D-isomer specific 2-hydroxyacid dehydrogenase family protein (PP_4589), Pseudomonas putida

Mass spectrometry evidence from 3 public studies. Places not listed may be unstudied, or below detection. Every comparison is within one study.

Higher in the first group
  engineered Pseudomonas putida KT2440 strain grown in M9 minimal medium | L-malate added to D-alanine vs D-alanine alone | 1.9x (n=3)

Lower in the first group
  Pseudomonas putida KT2440 strain HGL0496 cultured in M9 glucose medium | isoprenol vs no isoprenol | quantified only in 0496 no isoprenol (n=3)
  Pseudomonas putida KT2440 strain HGL0640 cultured in M9 glucose medium | isoprenol vs no isoprenol | quantified only in 0640 no isoprenol (n=3)
  Pseudomonas putida KT2440 cells in early exponential growth | 0.2 mM NaF vs no NaF in crcB deletion | 1.5x (n=3)